Daphnia magna APZ42_022145 Putative Transmembrane protein 214

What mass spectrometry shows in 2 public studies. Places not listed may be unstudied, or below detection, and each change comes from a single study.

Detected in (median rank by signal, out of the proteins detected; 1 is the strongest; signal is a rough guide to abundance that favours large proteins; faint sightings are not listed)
- whole organism — rank 460 of 2300 (1 study)
- whole body — rank 700 of 4400 (1 study)
- gut — rank 800 of 5000 (1 study)